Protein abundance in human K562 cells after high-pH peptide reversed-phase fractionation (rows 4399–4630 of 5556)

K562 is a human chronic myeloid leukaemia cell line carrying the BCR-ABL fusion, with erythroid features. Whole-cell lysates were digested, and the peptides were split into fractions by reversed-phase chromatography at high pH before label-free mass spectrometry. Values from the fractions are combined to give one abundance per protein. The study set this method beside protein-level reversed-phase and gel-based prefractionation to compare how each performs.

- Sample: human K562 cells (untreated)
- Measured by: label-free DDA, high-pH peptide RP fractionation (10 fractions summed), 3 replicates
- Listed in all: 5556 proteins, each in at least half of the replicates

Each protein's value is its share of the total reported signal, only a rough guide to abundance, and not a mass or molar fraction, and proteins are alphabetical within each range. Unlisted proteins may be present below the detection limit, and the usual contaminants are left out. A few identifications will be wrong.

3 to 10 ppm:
gene	protein
ABCB8	Mitochondrial potassium channel ATP-binding subunit
ABRAXAS2	BRISC complex subunit Abraxas 2
ACADSB	Short/branched chain specific acyl-CoA dehydrogenase, mitochondrial
ACSM4	Acyl-coenzyme A synthetase ACSM4, mitochondrial
AHDC1	Transcription factor Gibbin
AHSP	Alpha-hemoglobin-stabilizing protein
AMBRA1	Activating molecule in BECN1-regulated autophagy protein 1
AMN1	Protein AMN1 homolog
ANAPC10	Anaphase-promoting complex subunit 10
ANK3	Ankyrin-3
ANKZF1	tRNA endonuclease ANKZF1
ANXA6	Annexin A6
APC	Adenomatous polyposis coli protein
ARHGEF18	Rho guanine nucleotide exchange factor 18
ARL8A	ADP-ribosylation factor-like protein 8A
ASPH	Aspartyl/asparaginyl beta-hydroxylase
ATF7IP	Activating transcription factor 7-interacting protein 1
ATG101	Autophagy-related protein 101
ATG16L1	Autophagy-related protein 16-1
ATG2B	Autophagy-related protein 2 homolog B
ATP11C	Phospholipid-transporting ATPase IG
ATP13A3	Polyamine-transporting ATPase 13A3
ATP1A2	Sodium/potassium-transporting ATPase subunit alpha-2
ATP23	Mitochondrial inner membrane protease ATP23 homolog
ATP2C1	Calcium-transporting ATPase type 2C member 1
ATP6AP1	V-type proton ATPase subunit S1
ATP6V0A2	V-type proton ATPase 116 kDa subunit a 2
BEND3	BEN domain-containing protein 3
BIRC2	Baculoviral IAP repeat-containing protein 2
BPGM	Bisphosphoglycerate mutase
BRCA1	Breast cancer type 1 susceptibility protein
C1orf50	Uncharacterized protein C1orf50
CARD9	Caspase recruitment domain-containing protein 9
CC2D1B	Coiled-coil and C2 domain-containing protein 1B
CD63	CD63 antigen
CDK16	Cyclin-dependent kinase 16
CENPQ	Centromere protein Q
CEP135	Centrosomal protein of 135 kDa
CEP152	Centrosomal protein of 152 kDa
CFAP36	Cilia- and flagella-associated protein 36
CNOT6L	CCR4-NOT transcription complex subunit 6-like
CNPY3	Protein canopy homolog 3
COG2	Conserved oligomeric Golgi complex subunit 2
COPS8	COP9 signalosome complex subunit 8
COX15	Heme A synthase COX15
CREBBP	CREB-binding protein
CT47A1	Cancer/testis antigen 47A
CTSL	Procathepsin L
DAD1	Dolichyl-diphosphooligosaccharide--protein glycosyltransferase subunit DAD1
DDX59	Probable ATP-dependent RNA helicase DDX59
DECR2	Peroxisomal 2,4-dienoyl-CoA reductase [(3E)-enoyl-CoA-producing]
DFFB	DNA fragmentation factor subunit beta
DHDDS	Dehydrodolichyl diphosphate synthase complex subunit DHDDS
DHRS1	Dehydrogenase/reductase SDR family member 1
DMD	Dystrophin
DSCC1	Sister chromatid cohesion protein DCC1
DTNBP1	Dysbindin
E2F4	Transcription factor E2F4
E2F8	Transcription factor E2F8
EIF4E2	Eukaryotic translation initiation factor 4E type 2
EIF4G3	Eukaryotic translation initiation factor 4 gamma 3
ELF1	ETS-related transcription factor Elf-1
ELOA	Elongin-A
ERCC5	DNA excision repair protein ERCC-5
ERF	ETS domain-containing transcription factor ERF
ERICH1	Glutamate-rich protein 1
EXO1	Exonuclease 1
FBXO45	F-box/SPRY domain-containing protein 1
FCF1	rRNA-processing protein FCF1 homolog
FIBP	Acidic fibroblast growth factor intracellular-binding protein
FIG4	Polyphosphoinositide phosphatase
FIZ1	Flt3-interacting zinc finger protein 1
FLVCR1	Choline/ethanolamine transporter FLVCR1
FMNL1	Formin-like protein 1
FNIP1	Folliculin-interacting protein 1
FPGS	Folylpolyglutamate synthase, mitochondrial
FPGT	Fucose-1-phosphate guanylyltransferase
GATAD1	GATA zinc finger domain-containing protein 1
GCFC2	Intron Large complex component GCFC2
GEMIN2	Gem-associated protein 2
GFER	FAD-linked sulfhydryl oxidase ALR
GFM2	Ribosome-releasing factor 2, mitochondrial
GIGYF1	GRB10-interacting GYF protein 1
GLRX2	Glutaredoxin-2, mitochondrial
GNB4	Guanine nucleotide-binding protein subunit beta-4
GPATCH1	G patch domain-containing protein 1
GTF2H4	General transcription factor IIH subunit 4
HAUS4	HAUS augmin-like complex subunit 4
HINT3	Adenosine 5'-monophosphoramidase HINT3
HIVEP1	Zinc finger protein 40
HRC	Sarcoplasmic reticulum histidine-rich calcium-binding protein
HSD17B8	(3R)-3-hydroxyacyl-CoA dehydrogenase
HSP90AA4P	Putative heat shock protein HSP 90-alpha A4
HSP90B2P	Putative endoplasmin-like protein
HSPG2	Basement membrane-specific heparan sulfate proteoglycan core protein
IKZF4	Zinc finger protein Eos
ING5	Inhibitor of growth protein 5
IRF3	Interferon regulatory factor 3
ITPRIP	Inositol 1,4,5-trisphosphate receptor-interacting protein
JUND	Transcription factor JunD
KCTD9	BTB/POZ domain-containing protein KCTD9
KIAA1143	Uncharacterized protein KIAA1143
LCMT2	tRNA wybutosine-synthesizing protein 4
LRRC58	Leucine-rich repeat-containing protein 58
MADD	MAP kinase-activating death domain protein
MAN2A2	Alpha-mannosidase 2x
MAN2B1	Lysosomal alpha-mannosidase
MBD2	Methyl-CpG-binding domain protein 2
MBOAT7	Membrane-bound acylglycerophosphatidylinositol O-acyltransferase MBOAT7
MCRS1	Microspherule protein 1
MEA1	Male-enhanced antigen 1
MECR	Enoyl-[acyl-carrier-protein] reductase, mitochondrial
MED7	Mediator of RNA polymerase II transcription subunit 7
MEIOB	Meiosis-specific with OB domain-containing protein
MGAT1	Alpha-1,3-mannosyl-glycoprotein 2-beta-N-acetylglucosaminyltransferase
MGME1	Mitochondrial genome maintenance exonuclease 1
MIA2	Melanoma inhibitory activity protein 2
MIIP	Migration and invasion-inhibitory protein
MIS12	Protein MIS12 homolog
MLF2	Myeloid leukemia factor 2
MOSPD2	Motile sperm domain-containing protein 2
MPV17L2	Mpv17-like protein 2
MRPL18	Large ribosomal subunit protein uL18m
MSL1	Male-specific lethal 1 homolog
MSTO1	Protein misato homolog 1
MT-ND1	NADH-ubiquinone oxidoreductase chain 1
MT-ND5	NADH-ubiquinone oxidoreductase chain 5
MTCL2	Microtubule cross-linking factor 2
MTG2	Mitochondrial ribosome-associated GTPase 2
MTMR4	Phosphatidylinositol-3,5-bisphosphate 3-phosphatase MTMR4
N4BP1	NEDD4-binding protein 1
NAGA	Alpha-N-acetylgalactosaminidase
NAGK	N-acetyl-D-glucosamine kinase
NAV1	Neuron navigator 1
NCKIPSD	NCK-interacting protein with SH3 domain
NDUFA11	NADH dehydrogenase [ubiquinone] 1 alpha subcomplex subunit 11
NDUFA12	NADH dehydrogenase [ubiquinone] 1 alpha subcomplex subunit 12
NEK7	Serine/threonine-protein kinase Nek7
NFAT5	Nuclear factor of activated T-cells 5
NHERF2	Na(+)/H(+) exchange regulatory cofactor NHE-RF2
NIPSNAP1	Protein NipSnap homolog 1
NOL4L	Nucleolar protein 4-like
NSL1	Kinetochore-associated protein NSL1 homolog
ODF2	Outer dense fiber protein 2
PACS1	Phosphofurin acidic cluster sorting protein 1
PAK4	Serine/threonine-protein kinase PAK 4
PARS2	Probable proline--tRNA ligase, mitochondrial
PAXIP1	PAX-interacting protein 1
PCDHAC2	Protocadherin alpha-C2
PCSK9	Proprotein convertase subtilisin/kexin type 9
PER3	Period circadian protein homolog 3
PEX1	Peroxisomal ATPase PEX1
PHRF1	PHD and RING finger domain-containing protein 1
PINX1	PIN2/TERF1-interacting telomerase inhibitor 1
PLEKHF1	Pleckstrin homology domain-containing family F member 1
PNMA8A	Paraneoplastic antigen-like protein 8A
POLG2	DNA polymerase subunit gamma-2
POLR3C	DNA-directed RNA polymerase III subunit RPC3
PPCS	Phosphopantothenate--cysteine ligase
PPP1R14C	Protein phosphatase 1 regulatory subunit 14C
PSRC1	Proline/serine-rich coiled-coil protein 1
PTPN18	Tyrosine-protein phosphatase non-receptor type 18
RAB5A	Ras-related protein Rab-5A
RABGAP1	Rab GTPase-activating protein 1
RABGAP1L	Rab GTPase-activating protein 1-like
RAD9A	Cell cycle checkpoint control protein RAD9A
RAP1A	Ras-related protein Rap-1A
RBM15B	Putative RNA-binding protein 15B
RBM33	RNA-binding protein 33
RCN1	Reticulocalbin-1
RECQL4	ATP-dependent DNA helicase Q4
REL	Proto-oncogene c-Rel
RFESD	Rieske domain-containing protein
RFK	Riboflavin kinase
RNASEH1	Ribonuclease H1
RNF187	E3 ubiquitin-protein ligase RNF187
RPS6KB2	Ribosomal protein S6 kinase beta-2
RPUSD3	Mitochondrial mRNA pseudouridine synthase RPUSD3
RTL8C	Retrotransposon Gag-like protein 8C
RUNX1	Runt-related transcription factor 1
SBF1	Myotubularin-related protein 5
SCRN3	Secernin-3
SLC12A2	Solute carrier family 12 member 2
SLC25A40	Mitochondrial glutathione transporter SLC25A40
SLC39A3	Zinc transporter ZIP3
SLC43A3	Equilibrative nucleobase transporter 1
SMAP1	Stromal membrane-associated protein 1
SMARCAL1	SWI/SNF-related matrix-associated actin-dependent regulator of chromatin subfamily A-like protein 1
SMYD2	N-lysine methyltransferase SMYD2
SNAPC4	snRNA-activating protein complex subunit 4
STOM	Stomatin
STRADA	STE20-related kinase adapter protein alpha
STX12	Syntaxin-12
STX4	Syntaxin-4
STX5	Syntaxin-5
TAF4	Transcription initiation factor TFIID subunit 4
TAF6L	TAF6-like RNA polymerase II p300/CBP-associated factor-associated factor 65 kDa subunit 6L
TBC1D2	TBC1 domain family member 2A
TCF25	Ribosome quality control complex subunit TCF25
TEAD4	Transcriptional enhancer factor TEF-3
TEX30	Testis-expressed protein 30
TIMP1	Metalloproteinase inhibitor 1
TNFAIP8	Tumor necrosis factor alpha-induced protein 8
TRADD	Tumor necrosis factor receptor type 1-associated DEATH domain protein
TRAPPC1	Trafficking protein particle complex subunit 1
TRMT13	tRNA:m(4)X modification enzyme TRM13 homolog
TROAP	Tastin
TSC2	Tuberin
TSC22D2	TSC22 domain family protein 2
TSEN54	tRNA-splicing endonuclease subunit Sen54
TSR3	18S rRNA aminocarboxypropyltransferase
TUBAL3	Tubulin alpha chain-like 3
UBE2E3	Ubiquitin-conjugating enzyme E2 E3
UBE2F	NEDD8-conjugating enzyme UBE2F
UBE2L6	Ubiquitin/ISG15-conjugating enzyme E2 L6
UFSP2	Ufm1-specific protease 2
UNC13B	Protein unc-13 homolog B
URGCP	Up-regulator of cell proliferation
USF2	Upstream stimulatory factor 2
USP4	Ubiquitin carboxyl-terminal hydrolase 4
VIPAS39	Spermatogenesis-defective protein 39 homolog
VRK2	Serine/threonine-protein kinase VRK2
WRAP73	WD repeat-containing protein WRAP73
XPA	DNA repair protein complementing XP-A cells
YEATS4	YEATS domain-containing protein 4
ZDHHC17	Palmitoyltransferase ZDHHC17
ZFAND1	AN1-type zinc finger protein 1
ZMYM2	Zinc finger MYM-type protein 2
ZNF143	Zinc finger protein 143
ZNF330	Zinc finger protein 330
ZNF830	Zinc finger protein 830
ZNFX1	NFX1-type zinc finger-containing protein 1